**C4B63_18g233 (glyceraldehyde 3-phosphate dehydrogenase), Trypanosoma cruzi [C4B63_18g232]**

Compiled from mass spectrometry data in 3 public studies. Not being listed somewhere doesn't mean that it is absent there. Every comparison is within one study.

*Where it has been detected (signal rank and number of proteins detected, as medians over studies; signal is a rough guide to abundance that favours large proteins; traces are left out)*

• trypomastigotes: no. 11 of 2300 (1 study)

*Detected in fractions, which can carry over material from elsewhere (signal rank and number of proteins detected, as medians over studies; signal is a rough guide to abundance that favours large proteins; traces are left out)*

• cultured cells, soluble fraction: no. 45 of 2000 (1 study)

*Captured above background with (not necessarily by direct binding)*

• eIF4E3-GFP pull-down vs GFP alone, nutritional stress, in tag pull-downs from Trypanosoma cruzi Dm28c epimastigotes expressing GFP-tagged proteins: 3-fold (n=3)